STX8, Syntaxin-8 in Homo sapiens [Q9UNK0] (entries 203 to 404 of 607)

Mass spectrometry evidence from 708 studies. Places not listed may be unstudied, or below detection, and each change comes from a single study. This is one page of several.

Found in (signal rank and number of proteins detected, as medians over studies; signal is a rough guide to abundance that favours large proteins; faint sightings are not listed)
LNCaP AI cells	rank 3200 of 6700 (1 study)
lung adenocarcinoma cells	rank 3300 of 7100 (2 studies, 3200 to 3400)
testis	rank 2900 of 5700 (1 study)
GSC456 glioblastoma stem cells	rank 3300 of 7000 (1 study)
medulloblastoma	rank 3500 of 8200 (1 study)
VL-17A cells	rank 3100 of 6100 (1 study)
differentiated neural progenitor cells	rank 3000 of 5900 (1 study)
hepatocytes	rank 2700 of 4800 (4 studies, 2400 to 2900)
induced pluripotent stem cells	rank 3400 of 7700 (14 studies, middle half 2700 to 4000)
blood neutrophils	rank 2500 of 4000 (4 studies, 2200 to 2600)
SET-2 cells	rank 3000 of 5900 (1 study)
SD-1 cells	rank 3000 of 5700 (1 study)
ChiPS4 cells	rank 2400 of 3900 (1 study)
embryonic stem cells	rank 3300 of 7200 (5 studies, 2700 to 5700)
OCI-Ly1 cells	rank 3500 of 7900 (1 study)
pelvis bone marrow	rank 2900 of 5500 (1 study)
medulloblastoma tumor	rank 3600 of 8300 (1 study)
AML cells	rank 3100 of 6300 (2 studies, 3000 to 3300)
A549-hACE2 cells	rank 3200 of 6700 (1 study)
3D bone model	rank 2300 of 3300 (1 study)
skull bone marrow	rank 2600 of 4300 (1 study)
OMM2.3 cells	rank 2300 of 3300 (1 study)
breast tumor	rank 2700 of 4600 (3 studies, 2200 to 3100)
K562 cells	rank 3400 of 7500 (9 studies, middle half 2600 to 4700)
lung	rank 3000 of 5800 (5 studies, 1800 to 5600)
JSQ-3 cells	rank 2300 of 3300 (1 study)
Ramos cells	rank 3300 of 6700 (2 studies, 3200 to 3300)
dermal microvascular endothelial cells	rank 3300 of 6700 (2 studies, 3000 to 3500)
Purkinje cells	rank 2300 of 3400 (1 study)
A549-ACE2 cells	rank 3100 of 6000 (2 studies, 2500 to 3700)
skeletal muscle myotubes	rank 2400 of 3600 (1 study)
T cells	rank 2900 of 5100 (3 studies, 2500 to 2900)
HUVEC	rank 3500 of 7500 (4 studies, 2800 to 3900)
BLM cells	rank 3500 of 7700 (1 study)
NB1 cells	rank 3700 of 8300 (2 studies, 3000 to 4300)
A549-hACE2 cells (Homo sapiens with Severe acute respiratory syndrome coronavirus 2)	rank 3300 of 6700 (1 study)
brain organoids (Homo sapiens with Oropouche virus)	rank 2900 of 5200 (1 study)
bronchial epithelial cells (Homo sapiens with Severe acute respiratory syndrome coronavirus 2)	rank 3000 of 5400 (1 study)
brain microvascular endothelial cells	rank 2800 of 4900 (5 studies, 2200 to 3000)
colorectal adenoma	rank 2900 of 5200 (2 studies, 2500 to 3300)
jejunal mucosa	rank 3200 of 6400 (1 study)
SH-SY5Y cells	rank 3500 of 7500 (10 studies, middle half 2800 to 3700)
occipital artery	rank 2600 of 4200 (1 study)
U251 cells	rank 3000 of 5400 (3 studies, 2100 to 3100)
H460 cells	rank 2800 of 4800 (2 studies, 2000 to 3700)
bone marrow plasma cells	rank 3100 of 5900 (1 study)
diffuse intrinsic pontine glioma cells	rank 2500 of 3800 (1 study)
KGN cells	rank 2800 of 4600 (2 studies, 2700 to 2800)
iPSC-derived midbrain progenitor cells	rank 3300 of 6700 (1 study)
thoracic aorta	rank 3400 of 6800 (1 study)
Panc-1 cells	rank 3500 of 7200 (4 studies, 1300 to 4200)
cortical organoids	rank 3000 of 5400 (2 studies, 2800 to 3300)
HT-29 cells	rank 3900 of 9100 (3 studies, 360 to 4400)
peripheral blood mononuclear cells	rank 3200 of 6100 (4 studies, 2300 to 3600)
prefrontal cortex	rank 3800 of 8500 (1 study)
coronary artery endothelial cells	rank 2600 of 3900 (2 studies, 1800 to 3300)
HFFF2 cells	rank 3400 of 6700 (1 study)
chronic lymphocytic leukemia cells	rank 2600 of 4000 (2 studies, 2600 to 2700)
MDA-MB-231 cells	rank 3200 of 5900 (18 studies, middle half 2700 to 3900)
substantia nigra	rank 3000 of 5200 (1 study)
NCI-H929 cells	rank 3900 of 8500 (1 study)
GAMG cells	rank 3500 of 7000 (2 studies, 2600 to 4400)
JeKo-1 cells	rank 3100 of 5500 (1 study)
mature monocyte-derived dendritic cells (Homo sapiens with human herpesvirus 1)	rank 2600 of 3800 (1 study)
NALM-6 cells	rank 3800 of 8100 (1 study)
LNCaP cells	rank 3400 of 6400 (4 studies, 3000 to 5100)
ovarian clear cell carcinoma cells	rank 3300 of 6100 (1 study)
GP2d cells	rank 3300 of 6200 (1 study)
jejunal enterocytes	rank 3300 of 6200 (1 study)
JJN-3 cells	rank 3900 of 8400 (1 study)
THP-1 macrophages	rank 3100 of 5500 (2 studies, 2800 to 3500)
OCI-AML5 cells	rank 3200 of 5900 (1 study)
Capan-2 cells	rank 3000 of 4900 (1 study)
colorectal tumor	rank 3800 of 8000 (2 studies, 2700 to 4900)
iPSC-derived cortical neurons	rank 2900 of 4600 (1 study)
PL-21 cells	rank 3200 of 5700 (1 study)
organotypic epidermis	rank 3500 of 6700 (1 study)
A549-ACE2 cells (Homo sapiens with Severe acute respiratory syndrome coronavirus 2)	rank 3300 of 6000 (2 studies, 2600 to 3900)
MelJuSo cells	rank 3500 of 6700 (1 study)
HCT-15 cells	rank 3300 of 5900 (2 studies, 2800 to 3700)
entorhinal cortex	rank 3000 of 4800 (1 study)
occipital cortex	rank 2600 of 3800 (1 study)
ERα-CALUX cells	rank 2900 of 4700 (1 study)
jejunal enteroids	rank 3500 of 6700 (1 study)
myotubes	rank 3000 of 4800 (1 study)
dermal lymphatic endothelial cells	rank 2900 of 4600 (1 study)
T47D cells	rank 3200 of 5600 (3 studies, 1900 to 3300)
CD4+CCR6+ T cells	rank 3000 of 5000 (1 study)
perirhinal cortex	rank 3000 of 4900 (1 study)
MOLM-13 cells	rank 3700 of 7600 (2 studies, 3500 to 3900)
AGS cells	rank 3400 of 6400 (2 studies, 3400 to 3500)
SW620 cells	rank 3500 of 6800 (3 studies, 1600 to 3500)
HepG2 cells	rank 3700 of 7500 (12 studies, middle half 2500 to 4100)
Huh7 cells	rank 3700 of 7600 (7 studies, 2400 to 5400)
DLD-1 cells	rank 4200 of 9300 (2 studies, 4100 to 4200)
skin	rank 3000 of 4800 (3 studies, 2700 to 3600)
OVCAR-8 cells	rank 3400 of 6300 (2 studies, 2200 to 4600)
MEL202 R625G-DEG cells	rank 3800 of 7900 (1 study)
NCI-H1568 cells	rank 3700 of 7200 (1 study)
U1 cells (Homo sapiens with Human immunodeficiency virus 1)	rank 3500 of 6400 (1 study)
HCC1937 cells	rank 2800 of 4100 (1 study)
A673 cells	rank 3300 of 5900 (2 studies, 3200 to 3400)
Hs 578T cells	rank 3200 of 5600 (2 studies, 3000 to 3500)
enteroids	rank 3400 of 6300 (1 study)
myocardium	rank 3400 of 6000 (1 study)
HMC3 cells	rank 3900 of 8100 (2 studies, 2100 to 5700)
umbilical vein endothelial cells	rank 3300 of 5600 (2 studies, 2900 to 3600)
bone marrow mesenchymal stem cells	rank 2700 of 4000 (3 studies, 420 to 3800)
lentoid bodies	rank 4100 of 8700 (1 study)
HEK293T cells	rank 3500 of 6400 (24 studies, middle half 2600 to 3700)
MEG-01 cells	rank 3700 of 7300 (2 studies, 2700 to 4700)
kidney tubules	rank 3100 of 5000 (1 study)
Huh7 cells (Homo sapiens with SARS coronavirus)	rank 3500 of 6500 (1 study)
temporal artery	rank 2800 of 4200 (1 study)
SK-MEL-28 cells	rank 4500 of 11000 (1 study)
BT-549 cells	rank 3700 of 7200 (2 studies, 2900 to 4600)
NCI-H2030 cells	rank 3500 of 6200 (1 study)
bladder cancer cell lines	rank 3100 of 4900 (1 study)
MCF10A cells	rank 3700 of 7200 (5 studies, 3000 to 5400)
293T cells (Homo sapiens with Severe acute respiratory syndrome coronavirus 2)	rank 3800 of 7600 (1 study)
prostate cancer organoids	rank 3700 of 7100 (1 study)
SK-BR-3 cells	rank 3300 of 5600 (1 study)
SK-MEL-147 cells	rank 3900 of 8000 (1 study)
T-ALL cells	rank 3800 of 7500 (1 study)
hTERT RPE-1 cells	rank 3900 of 7800 (2 studies, 3800 to 4000)
giant cell tumor of bone cells	rank 3700 of 7000 (1 study)
H441 cells	rank 3800 of 7600 (3 studies, 1800 to 4500)
H4 cells	rank 3200 of 5100 (1 study)
cancer cell lines	rank 3700 of 6900 (2 studies, 2700 to 4600)
skin tumor	rank 3600 of 6500 (1 study)
esophagus	rank 3000 of 4600 (2 studies, 2400 to 3600)
293T cells	rank 3900 of 7600 (1 study)
patient-derived tumoroids	rank 3600 of 6600 (1 study)
BT-474 cells	rank 3900 of 7700 (2 studies, 3500 to 4300)
SNU-C5 cells (Homo sapiens with Escherichia coli)	rank 4300 of 9100 (1 study)
HPNE cells	rank 3100 of 4900 (1 study)
iPSC-derived cardiac cells	rank 3700 of 6800 (1 study)
SNU-C5 cells	rank 4000 of 8000 (1 study)
iPSC-derived cardiomyocyte differentiation culture	rank 3000 of 4400 (1 study)
HAP1 cells	rank 3800 of 7100 (9 studies, middle half 3200 to 4100)
MDA-MB-231-LM2 cells	rank 3400 of 5600 (1 study)
Huh7 cells (Homo sapiens with Severe acute respiratory syndrome coronavirus 2)	rank 3400 of 5900 (2 studies, 2900 to 4000)
ML-2 cells	rank 3400 of 5800 (1 study)
AML blasts	rank 3400 of 5800 (2 studies)
PEO1 cells	rank 3600 of 6300 (1 study)
143B cells	rank 3000 of 4500 (1 study)
A2780 cells	rank 3900 of 7600 (2 studies, 3500 to 4400)
KBM-7 cells	rank 3900 of 7500 (1 study)
Ewing sarcoma cells	rank 3900 of 7300 (1 study)
A-498 cells	rank 3900 of 7400 (1 study)
pancreatic tumor	rank 4100 of 8200 (2 studies, 3200 to 5000)
MDA-MB-468 cells	rank 3400 of 5600 (3 studies, 2300 to 5700)
iPSC-derived neurons	rank 3900 of 7500 (4 studies, 2800 to 5400)
gastric cancer cell lines	rank 4000 of 7500 (1 study)
MCF7 cells	rank 3800 of 7000 (12 studies, middle half 2500 to 4300)
osteosarcoma cells	rank 3900 of 7100 (1 study)
THP-1 cells	rank 3600 of 6100 (8 studies, middle half 3200 to 3800)
vertebra bone marrow	rank 3400 of 5400 (1 study)
interventricular septum	rank 3400 of 5400 (1 study)
RC-K8 cells	rank 4100 of 7800 (1 study)
pancreatic neuroendocrine neoplasm	rank 3800 of 7000 (1 study)
22Rv1 cells	rank 3400 of 5600 (6 studies, 1100 to 4900)
articular chondrocytes	rank 3900 of 7200 (1 study)
UM-UC-3 cells	rank 3300 of 5200 (1 study)
Flp-In 293 cells	rank 4000 of 7700 (1 study)
lymphoma cell lines	rank 4400 of 9100 (1 study)
A1847 cells	rank 3100 of 4400 (1 study)
HCT116 cells	rank 3900 of 7000 (14 studies, middle half 3500 to 4300)
SIG-M5 cells	rank 3500 of 5800 (1 study)
Mono-Mac-6 cells	rank 3600 of 6000 (1 study)
colon	rank 3500 of 5600 (2 studies, 2800 to 4200)
pancreatic duct-like organoids	rank 3300 of 5200 (2 studies, 2700 to 4000)
BJ-5ta cells	rank 3800 of 6400 (1 study)
iPSC-derived neuronal cells	rank 4100 of 7600 (1 study)
mobilized peripheral blood CD34+ cells	rank 4300 of 8300 (1 study)
RCC4 cells	rank 3700 of 6300 (1 study)
SK-N-SH cells (Homo sapiens with Severe acute respiratory syndrome coronavirus 2)	rank 3200 of 4600 (1 study)
Jurkat cells	rank 3800 of 6700 (10 studies, middle half 2900 to 4300)
low-grade serous ovarian carcinoma cell lines	rank 3500 of 5500 (1 study)
TIG-3 cells	rank 3900 of 6700 (1 study)
primary hepatocytes	rank 3500 of 5400 (2 studies, 3100 to 3900)
anterior lens capsule	rank 3500 of 5500 (1 study)
LM3 cells	rank 3400 of 5300 (1 study)
U937 cells	rank 3600 of 5800 (5 studies, 2500 to 3900)
KM12 cells	rank 3900 of 6700 (1 study)
MM.1S cells	rank 4000 of 7100 (2 studies, 3400 to 4700)
SUM159PT cells	rank 3600 of 5600 (2 studies, 3500 to 3600)
iPSC-derived neural cells	rank 4300 of 8300 (1 study)
MOLT-4 cells	rank 3800 of 6100 (1 study)
cultured breast cell line	rank 4000 of 6900 (1 study)
RS4;11 cells	rank 3700 of 5800 (1 study)
EOL-1 cells	rank 3700 of 5900 (1 study)
THP-1 cells (Homo sapiens with Semliki Forest virus)	rank 3400 of 4900 (1 study)
1321N1 cells	rank 5000 of 11000 (1 study)
MM6 cells	rank 3700 of 5900 (1 study)
right atrium	rank 3500 of 5200 (1 study)
HEL cells	rank 3600 of 5500 (1 study)
A375 cells	rank 4400 of 8000 (5 studies, 900 to 5300)
HFFF2 cells (Homo sapiens with Human betaherpesvirus 5)	rank 4000 of 6800 (1 study)
HFFF-TERT fibroblasts (Homo sapiens with human cytomegalovirus)	rank 4200 of 7300 (1 study)
HUVEC-CS cells	rank 3800 of 5900 (1 study)
NB4 cells	rank 3800 of 6000 (1 study)